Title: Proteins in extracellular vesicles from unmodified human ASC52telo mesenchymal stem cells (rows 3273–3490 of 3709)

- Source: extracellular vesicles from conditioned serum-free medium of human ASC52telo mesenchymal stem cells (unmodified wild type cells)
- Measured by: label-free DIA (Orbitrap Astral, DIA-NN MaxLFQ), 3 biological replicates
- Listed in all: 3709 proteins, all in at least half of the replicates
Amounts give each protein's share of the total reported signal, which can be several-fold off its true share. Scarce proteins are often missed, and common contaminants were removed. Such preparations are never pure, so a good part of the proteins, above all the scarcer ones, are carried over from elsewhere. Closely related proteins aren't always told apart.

rank	gene	protein id	protein name	abundance (ppm)	known location
3273	STAT5A/STAT5B	P42229	Signal transducer and activator of transcription 5A	5.1	cytoplasm and nucleus
3274	PENK	P01210	Proenkephalin-A	5.1	cytoplasmic vesicle and secretory vesicle
3275	TRIM16L/TRIM16	Q309B1	Tripartite motif-containing protein 16-like protein	5	cytoplasm
3276	EIF4E2	O60573	Eukaryotic translation initiation factor 4E type 2	5	cytoplasm and p-body
3277	PPIL4	Q8WUA2	Peptidyl-prolyl cis-trans isomerase-like 4	5	nucleus
3278	SCYL1	Q96KG9	N-terminal kinase-like protein	5	cytoplasm and cytoskeleton
3279	PLCD3	Q8N3E9	1-phosphatidylinositol 4,5-bisphosphate phosphodiesterase delta-3	5	membrane and cytoplasm
3280	SMNDC1	O75940	Survival of motor neuron-related-splicing factor 30	5	nucleus and cajal body
3281	DFFA	O00273	DNA fragmentation factor subunit alpha	5	cytoplasm
3282	RAF1/BRAF/ARAF	P04049	RAF proto-oncogene serine/threonine-protein kinase	5	cytoplasm and cell membrane
3283	FERMT3	Q86UX7	Fermitin family homolog 3	5	cell projection and podosome
3284	DDX20	Q9UHI6	Probable ATP-dependent RNA helicase DDX20	4.9	cytoplasm and nucleus
3285	FHIP2A	Q5W0V3	FHF complex subunit HOOK interacting protein 2A	4.9	
3286	GALNT15	Q8N3T1	Polypeptide N-acetylgalactosaminyltransferase 15	4.9	Golgi
3287	SERPINA12	Q8IW75	Serpin A12	4.9	secreted
3288	FHOD1	Q9Y613	FH1/FH2 domain-containing protein 1	4.9	cytoplasm and cytoskeleton
3289	PPA2	Q9H2U2	Inorganic pyrophosphatase 2, mitochondrial	4.9	mitochondrion
3290	DUSP3	P51452	Dual specificity protein phosphatase 3	4.9	nucleus and cytoplasm
3291	RDH11	Q8TC12	Retinol dehydrogenase 11	4.9	endoplasmic reticulum
3292	THG1L	Q9NWX6	Probable tRNA(His) guanylyltransferase	4.9	cytoplasm and mitochondrion
3293	METRN	Q9UJH8	Meteorin	4.8	secreted
3294	ZNF638	Q14966	Zinc finger protein 638	4.8	nucleus
3295	PNN	Q9H307	Pinin	4.8	nucleus and cell junction
3296	LMAN2L	Q9H0V9	VIP36-like protein	4.8	endoplasmic reticulum and Golgi
3297	NELFB	Q8WX92	Negative elongation factor B	4.8	nucleus
3298	UBAP2	Q5T6F2	Ubiquitin-associated protein 2	4.8	nucleus and chromosome
3299	POLA1	P09884	DNA polymerase alpha catalytic subunit	4.7	nucleus and cytoplasm
3300	NUDT16L1	Q9BRJ7	Tudor-interacting repair regulator protein	4.7	nucleus
3301	TNFRSF10B	O14763	Tumor necrosis factor receptor superfamily member 10B	4.7	membrane
3302	CALCOCO1	Q9P1Z2	Calcium-binding and coiled-coil domain-containing protein 1	4.7	cytoplasm and nucleus
3303	SUCLG2	Q96I99	Succinate--CoA ligase [GDP-forming] subunit beta, mitochondrial	4.7	mitochondrion
3304	ADAMTS6/ADAMTS10	Q9UKP5	A disintegrin and metalloproteinase with thrombospondin motifs 6	4.7	secreted and extracellular space
3305	YPEL5	P62699	Protein yippee-like 5	4.7	nucleus and cytoplasm
3306	CDC23	Q9UJX2	Cell division cycle protein 23 homolog	4.7	
3307	DARS2	Q6PI48	Aspartate--tRNA ligase, mitochondrial	4.7	mitochondrion
3308	MID1	O15344	E3 ubiquitin-protein ligase Midline-1	4.7	cytoplasm and cytoskeleton
3309	DHRS4/DHRS4L1	Q9BTZ2	Dehydrogenase/reductase SDR family member 4	4.7	peroxisome and nucleus
3310	AKT3	Q9Y243	RAC-gamma serine/threonine-protein kinase	4.7	nucleus and cytoplasm
3311	HMBS	P08397	Porphobilinogen deaminase	4.7	cytoplasm and cytosol
3312	TM9SF4	Q92544	Transmembrane 9 superfamily member 4	4.7	membrane and Golgi
3313	VPS37A	Q8NEZ2	Vacuolar protein sorting-associated protein 37A	4.7	late endosome membrane and nucleus
3314	RING1	Q06587	E3 ubiquitin-protein ligase RING1	4.7	nucleus
3315	ACAA1	P09110	3-ketoacyl-CoA thiolase, peroxisomal	4.7	peroxisome
3316	CDK4	P11802	Cyclin-dependent kinase 4	4.7	cytoplasm and nucleus
3317	NLE1	Q9NVX2	Notchless protein homolog 1	4.6	nucleus and nucleolus
3318	NSRP1	Q9H0G5	Nuclear speckle splicing regulatory protein 1	4.6	nucleus
3319	SUCLA2	Q9P2R7	Succinate--CoA ligase [ADP-forming] subunit beta, mitochondrial	4.6	mitochondrion
3320	ADD2	P35612	Beta-adducin	4.6	cytoplasm and cytoskeleton
3321	PPP2R5E/PPP2R5A	Q16537	Serine/threonine-protein phosphatase 2A 56 kDa regulatory subunit epsilon isoform	4.6	cytoplasm
3322	COX4I1	P13073	Cytochrome c oxidase subunit 4 isoform 1, mitochondrial	4.6	mitochondrion
3323	NCBP2	P52298	Nuclear cap-binding protein subunit 2	4.6	nucleus and cytoplasm
3324	FCHO2	Q0JRZ9	F-BAR domain only protein 2	4.6	membrane and clathrin-coated pit
3325	AKAP8L	Q9ULX6	A-kinase anchor protein 8-like	4.6	nucleus and pml body
3326	CAVIN2	O95810	Caveolae-associated protein 2	4.6	cytoplasm and cytosol
3327	PPP4R3B	Q5MIZ7	Serine/threonine-protein phosphatase 4 regulatory subunit 3B	4.5	cytoplasm and cytoskeleton
3328	SLC14A1	Q13336	Urea transporter 1	4.5	cell membrane and basolateral cell membrane
3329	ABCC4	O15439	ATP-binding cassette sub-family C member 4	4.5	basolateral cell membrane and apical cell membrane
3330	EEFSEC	P57772	Selenocysteine-specific elongation factor	4.5	cytoplasm and nucleus
3331	BDH2	Q9BUT1	Dehydrogenase/reductase SDR family member 6	4.5	cytoplasm
3332	TLE3	Q04726	Transducin-like enhancer protein 3	4.5	nucleus
3333	CCNK	O75909	Cyclin-K	4.5	nucleus
3334	MIOS	Q9NXC5	GATOR2 complex protein MIOS	4.5	lysosome
3335	MIER1	Q8N108	Mesoderm induction early response protein 1	4.5	nucleus and cytoplasm
3336	PRTFDC1	Q9NRG1	Phosphoribosyltransferase domain-containing protein 1	4.5	
3337	SNX7	Q9UNH6	Sorting nexin-7	4.5	early endosome membrane
3338	ACTBL2	Q562R1	Beta-actin-like protein 2	4.5	cytoplasm and cytoskeleton
3339	PHB2	Q99623	Prohibitin-2	4.4	mitochondrion and cytoplasm
3340	SLC4A7	Q9Y6M7	Sodium bicarbonate cotransporter 3	4.4	basolateral cell membrane and apical cell membrane
3341	XRCC1	P18887	DNA repair protein XRCC1	4.4	nucleus and chromosome
3342	ITPA	Q9BY32	Inosine triphosphate pyrophosphatase	4.4	cytoplasm
3343	LEO1	Q8WVC0	RNA polymerase-associated protein LEO1	4.4	nucleus
3344	MAGED2/MAGED1	Q9UNF1	Melanoma-associated antigen D2	4.4	
3345	HDAC1	Q13547	Histone deacetylase 1	4.4	nucleus
3346	LUC7L	Q9NQ29	Putative RNA-binding protein Luc7-like 1	4.4	
3347	NEDD1	Q8NHV4	Protein NEDD1	4.3	cytoplasm and cytoskeleton
3348	ACOX1	Q15067	Peroxisomal acyl-coenzyme A oxidase 1	4.3	peroxisome
3349	SAMHD1	Q9Y3Z3	Deoxynucleoside triphosphate triphosphohydrolase SAMHD1	4.3	nucleus and chromosome
3350	NAPRT	Q6XQN6	Nicotinate phosphoribosyltransferase	4.3	cytoplasm and cytosol
3351	DCUN1D1	Q96GG9	DCN1-like protein 1	4.3	nucleus and cytoplasm
3352	SYNE1	Q8NF91	Nesprin-1	4.3	nucleus and cytoplasm
3353	SAMD9	Q5K651	Sterile alpha motif domain-containing protein 9	4.3	cytoplasm
3354	EPG5	Q9HCE0	Ectopic P granules protein 5 homolog	4.3	cytoplasm and perinuclear region
3355	HMGCL	P35914	Hydroxymethylglutaryl-CoA lyase, mitochondrial	4.3	mitochondrion and peroxisome
3356	GSDME	O60443	Gasdermin-E	4.3	cell membrane and cytoplasm
3357	MTMR2	Q13614	Phosphatidylinositol-3,5-bisphosphate 3-phosphatase MTMR2	4.3	cytoplasm and early endosome membrane
3358	EXOC6/EXOC6B	Q8TAG9	Exocyst complex component 6	4.3	cytoplasm and perinuclear region
3359	S100A14	Q9HCY8	Protein S100-A14	4.3	cytoplasm
3360	RILPL1	Q5EBL4	RILP-like protein 1	4.3	cytoplasm and cytosol
3361	RCOR1	Q9UKL0	REST corepressor 1	4.3	nucleus
3362	PTGS2/PTGS1	P35354	Prostaglandin G/H synthase 2	4.3	microsome membrane and endoplasmic reticulum
3363	PRP4K	Q13523	Serine/threonine-protein kinase PRP4 homolog	4.3	nucleus and chromosome
3364	MFSD8	Q8NHS3	Major facilitator superfamily domain-containing protein 8	4.3	endosome membrane and lysosome
3365	ADAMTS4	O75173	A disintegrin and metalloproteinase with thrombospondin motifs 4	4.3	secreted and extracellular space
3366	UBE2T	Q9NPD8	Ubiquitin-conjugating enzyme E2 T	4.2	nucleus
3367	SUGP1	Q8IWZ8	SURP and G-patch domain-containing protein 1	4.2	nucleus
3368	CDK16	Q00536	Cyclin-dependent kinase 16	4.2	cytoplasm and cytoplasmic vesicle
3369	HYCC1	Q9BYI3	Hyccin	4.2	cytoplasm and cytosol
3370	ILKAP	Q9H0C8	Integrin-linked kinase-associated serine/threonine phosphatase 2C	4.2	cytoplasm
3371	MYH7/MYH4/MYH8/…	P12883	Myosin-7	4.2	cytoplasm and myofibril
3372	IQGAP3	Q86VI3	Ras GTPase-activating-like protein IQGAP3	4.2	
3373	YTHDF2	Q9Y5A9	YTH domain-containing family protein 2	4.2	cytoplasm and cytosol
3374	POLDIP2	Q9Y2S7	Polymerase delta-interacting protein 2	4.2	mitochondrion and nucleus
3375	SMURF2	Q9HAU4	E3 ubiquitin-protein ligase SMURF2	4.2	nucleus and cytoplasm
3376	CETN3	O15182	Centrin-3	4.2	cytoplasm and cytoskeleton
3377	GEMIN4	P57678	Gem-associated protein 4	4.2	cytoplasm and nucleus
3378	CTR9	Q6PD62	RNA polymerase-associated protein CTR9 homolog	4.2	nucleus
3379	CRISPLD2	Q9H0B8	Cysteine-rich secretory protein LCCL domain-containing 2	4.2	secreted
3380	SEC11A	P67812	Signal peptidase complex catalytic subunit SEC11A	4.1	endoplasmic reticulum
3381	IFIT3	O14879	Interferon-induced protein with tetratricopeptide repeats 3	4.1	cytoplasm and mitochondrion
3382	FCHSD1	Q86WN1	F-BAR and double SH3 domains protein 1	4.1	cytoplasm and perikaryon
3383	LSM14A	Q8ND56	Protein LSM14 homolog A	4.1	cytoplasm and p-body
3384	WDR47	O94967	WD repeat-containing protein 47	4.1	cytoplasm and cytoskeleton
3385	PPM1A	P35813	Protein phosphatase 1A	4.1	nucleus and cytoplasm
3386	PAF1	Q8N7H5	RNA polymerase II-associated factor 1 homolog	4.1	nucleus
3387	DAGLB	Q8NCG7	Diacylglycerol lipase-beta	4.1	cell membrane
3388	TJAP1	Q5JTD0	Tight junction-associated protein 1	4.1	Golgi and cell junction
3389	FAM177A1	Q8N128	Protein FAM177A1	4.1	
3390	ANAPC10	Q9UM13	Anaphase-promoting complex subunit 10	4.1	
3391	RNF31	Q96EP0	E3 ubiquitin-protein ligase RNF31	4.1	cytoplasm
3392	FBN2	P35556	Fibrillin-2	4.1	secreted and extracellular space
3393	SNX4	O95219	Sorting nexin-4	4.1	early endosome membrane
3394	ACVR1	Q04771	Activin receptor type-1	4.1	membrane
3395	AASDHPPT	Q9NRN7	L-aminoadipate-semialdehyde dehydrogenase-phosphopantetheinyl transferase	4.1	cytoplasm and cytosol
3396	DCTN6	O00399	Dynactin subunit 6	4.1	cytoplasm and cytoskeleton
3397	BCKDK	O14874	Branched-chain alpha-ketoacid dehydrogenase kinase	4	mitochondrion
3398	FLRT2	O43155	Leucine-rich repeat transmembrane protein FLRT2	4	cell membrane and endoplasmic reticulum
3399	MYBBP1A	Q9BQG0	Myb-binding protein 1A	4	cytoplasm and nucleus
3400	TMEM9B/TMEM9	Q9NQ34	Transmembrane protein 9B	4	lysosome and early endosome membrane
3401	MOB3A	Q96BX8	MOB kinase activator 3A	4	
3402	RACGAP1	Q9H0H5	Rac GTPase-activating protein 1	4	nucleus and cytoplasm
3403	AKAP8	O43823	A-kinase anchor protein 8	4	nucleus and nucleolus
3404	NSMAF	Q92636	Protein FAN	4	
3405	IRF2BP2	Q7Z5L9	Interferon regulatory factor 2-binding protein 2	4	cytoplasm and nucleus
3406	ATP9A	O75110	Probable phospholipid-transporting ATPase IIA	4	early endosome membrane and recycling endosome membrane
3407	MXRA7	P84157	Matrix-remodeling-associated protein 7	4	membrane
3408	TRMT6	Q9UJA5	tRNA (adenine(58)-N(1))-methyltransferase non-catalytic subunit TRM6	4	nucleus
3409	NLGN2	Q8NFZ4	Neuroligin-2	4	cell membrane and postsynaptic cell membrane
3410	COG8	Q96MW5	Conserved oligomeric Golgi complex subunit 8	4	Golgi
3411	PCYOX1L	Q8NBM8	Prenylcysteine oxidase 1-like	4	secreted
3412	SERPINA3	P01011	Alpha-1-antichymotrypsin	4	secreted
3413	ARMCX3	Q9UH62	Armadillo repeat-containing X-linked protein 3	4	mitochondrion and cytoplasm
3414	SMYD2	Q9NRG4	N-lysine methyltransferase SMYD2	4	cytoplasm and cytosol
3415	RPA3	P35244	Replication protein A 14 kDa subunit	4	nucleus
3416	INTS7	Q9NVH2	Integrator complex subunit 7	4	nucleus and chromosome
3417	HTT	P42858	Huntingtin	4	cytoplasm and nucleus
3418	IMPDH1	P20839	Inosine-5'-monophosphate dehydrogenase 1	4	cytoplasm and nucleus
3419	SH3BP4	Q9P0V3	SH3 domain-binding protein 4	3.9	membrane and clathrin-coated pit
3420	METTL26	Q96S19	Methyltransferase-like 26	3.9	
3421	COG3	Q96JB2	Conserved oligomeric Golgi complex subunit 3	3.9	Golgi
3422	PCK2	Q16822	Phosphoenolpyruvate carboxykinase [GTP], mitochondrial	3.9	mitochondrion
3423	CP	P00450	Ceruloplasmin	3.9	secreted
3424	CDK7	P50613	Cyclin-dependent kinase 7	3.9	nucleus and cytoplasm
3425	FKRP	Q9H9S5	Ribitol 5-phosphate transferase FKRP	3.9	Golgi and secreted
3426	PPP1R8	Q12972	Nuclear inhibitor of protein phosphatase 1	3.9	nucleus and cytoplasm
3427	CHAMP1	Q96JM3	Chromosome alignment-maintaining phosphoprotein 1	3.9	nucleus and chromosome
3428	NT5C	Q8TCD5	5'(3')-deoxyribonucleotidase, cytosolic type	3.9	cytoplasm
3429	CPZ	Q66K79	Carboxypeptidase Z	3.9	secreted and extracellular space
3430	MECP2	P51608	Methyl-CpG-binding protein 2	3.9	nucleus
3431	CELF1	Q92879	CUGBP Elav-like family member 1	3.9	nucleus and cytoplasm
3432	CDC34	P49427	Ubiquitin-conjugating enzyme E2 R1	3.8	cytoplasm and nucleus
3433	TRIM47	Q96LD4	E3 ubiquitin-protein ligase TRIM47	3.8	cytoplasm and nucleus
3434	SEH1L	Q96EE3	Nucleoporin SEH1	3.8	chromosome and centromere
3435	DYNLT3	P51808	Dynein light chain Tctex-type 3	3.8	nucleus and cytoplasm
3436	ALDH1L1	O75891	Cytosolic 10-formyltetrahydrofolate dehydrogenase	3.8	cytoplasm and cytosol
3437	SGTB	Q96EQ0	Small glutamine-rich tetratricopeptide repeat-containing protein beta	3.8	
3438	CTTNBP2NL	Q9P2B4	CTTNBP2 N-terminal-like protein	3.8	cell projection and lamellipodium
3439	VPS39	Q96JC1	Vam6/Vps39-like protein	3.8	cytoplasm and lysosome
3440	MAPK9/MAPK10/MAPK8	P45984	Mitogen-activated protein kinase 9	3.8	cytoplasm and nucleus
3441	IMPACT	Q9P2X3	Protein IMPACT	3.8	cytoplasm
3442	NUP98	P52948	Nuclear pore complex protein Nup98-Nup96	3.8	nucleus and nuclear pore complex
3443	RRM2B	Q7LG56	Ribonucleoside-diphosphate reductase subunit M2 B	3.8	cytoplasm and nucleus
3444	MYO18A	Q92614	Unconventional myosin-XVIIIa	3.8	Golgi and cytoplasm
3445	QRICH1	Q2TAL8	Transcriptional regulator QRICH1	3.7	nucleus and cytoplasm
3446	XPO5	Q9HAV4	Exportin-5	3.7	nucleus and cytoplasm
3447	NUP107	P57740	Nuclear pore complex protein Nup107	3.7	nucleus and nuclear pore complex
3448	TXNIP	Q9H3M7	Thioredoxin-interacting protein	3.7	cytoplasm and nucleus
3449	FSD1	Q9BTV5	Fibronectin type III and SPRY domain-containing protein 1	3.7	cytoplasm and cytoskeleton
3450	EXOSC10	Q01780	Exosome complex component 10	3.7	cytoplasm and nucleus
3451	CHERP	Q8IWX8	Calcium homeostasis endoplasmic reticulum protein	3.7	cytoplasm and perinuclear region
3452	UBE4A	Q14139	Ubiquitin conjugation factor E4 A	3.7	cytoplasm
3453	FN3KRP	Q9HA64	Ketosamine-3-kinase	3.7	
3454	STRN4	Q9NRL3	Striatin-4	3.7	cytoplasm
3455	AK5	Q9Y6K8	Adenylate kinase isoenzyme 5	3.7	cytoplasm
3456	FAF2	Q96CS3	FAS-associated factor 2	3.6	cytoplasm and lipid droplet
3457	A2ML1	A8K2U0	Alpha-2-macroglobulin-like protein 1	3.6	secreted
3458	HMOX1	P09601	Heme oxygenase 1	3.6	endoplasmic reticulum
3459	RPS6KA3	P51812	Ribosomal protein S6 kinase alpha-3	3.6	nucleus and cytoplasm
3460	CHP1	Q99653	Calcineurin B homologous protein 1	3.6	nucleus and cytoplasm
3461	CYTL1	Q9NRR1	Cytokine-like protein 1	3.6	secreted
3462	COMMD9	Q9P000	COMM domain-containing protein 9	3.6	nucleus and cytoplasmic vesicle
3463	CST6	Q15828	Cystatin-M	3.6	secreted
3464	RNF149	Q8NC42	E3 ubiquitin-protein ligase RNF149	3.6	membrane
3465	PUS1	Q9Y606	Pseudouridylate synthase 1 homolog	3.6	mitochondrion and nucleus
3466	STAT6	P42226	Signal transducer and activator of transcription 6	3.6	cytoplasm and nucleus
3467	MYL6B	P14649	Myosin light chain 6B	3.5	
3468	PIEZO1	Q92508	Piezo-type mechanosensitive ion channel component 1	3.5	endoplasmic reticulum and cell membrane
3469	FYN	P06241	Tyrosine-protein kinase Fyn	3.5	cytoplasm and nucleus
3470	NCAM1	P13591	Neural cell adhesion molecule 1	3.5	cell membrane and secreted
3471	KIFAP3	Q92845	Kinesin-associated protein 3	3.5	
3472	TBC1D5	Q92609	TBC1 domain family member 5	3.5	endosome membrane and cytoplasmic vesicle
3473	THOC2	Q8NI27	THO complex subunit 2	3.5	nucleus and cytoplasm
3474	DYRK1A/DYRK1B	Q13627	Dual specificity tyrosine-phosphorylation-regulated kinase 1A	3.4	nucleus
3475	SPARCL1	Q14515	SPARC-like protein 1	3.4	secreted and extracellular space
3476	HNRNPLL	Q8WVV9	Heterogeneous nuclear ribonucleoprotein L-like	3.4	
3477	KCTD9	Q7L273	BTB/POZ domain-containing protein KCTD9	3.4	
3478	IPO13	O94829	Importin-13	3.4	cytoplasm and nucleus
3479	DCUN1D3	Q8IWE4	DCN1-like protein 3	3.4	cell membrane and cytoplasm
3480	PACSIN3	Q9UKS6	Protein kinase C and casein kinase substrate in neurons protein 3	3.4	cytoplasm and cell membrane
3481	SNF8	Q96H20	Vacuolar-sorting protein SNF8	3.4	cytoplasm and endosome membrane
3482	NDFIP2	Q9NV92	NEDD4 family-interacting protein 2	3.4	endosome membrane and Golgi
3483	NXF5/NXF2	Q9H1B4	Nuclear RNA export factor 5	3.4	cytoplasm and nucleus
3484	NFYC	Q13952	Nuclear transcription factor Y subunit gamma	3.4	nucleus
3485	BANP	Q8N9N5	Protein BANP	3.4	nucleus and cytoplasm
3486	PLK1	P53350	Serine/threonine-protein kinase PLK1	3.4	nucleus and chromosome
3487	XPR1	Q9UBH6	Solute carrier family 53 member 1	3.4	cell membrane
3488	PKDCC	Q504Y2	Extracellular tyrosine-protein kinase PKDCC	3.4	secreted and Golgi
3489	TRIM74/TRIM73/TRIM50	Q86UV6	Tripartite motif-containing protein 74	3.4	
3490	NUFIP2	Q7Z417	FMR1-interacting protein NUFIP2	3.4	nucleus and cytoplasm